## Sus scrofa URI1 – URI1 prefoldin like chaperone

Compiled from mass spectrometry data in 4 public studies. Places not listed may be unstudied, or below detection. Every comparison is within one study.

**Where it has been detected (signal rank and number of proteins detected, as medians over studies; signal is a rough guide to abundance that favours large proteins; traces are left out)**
- pancreatic ductal organoids	#3300 of 8300 (1 study)
- lung	#3600 of 6100 (1 study)
- longissimus dorsi muscle	#3300 of 5100 (1 study)
- pancreas	#3900 of 6900 (1 study)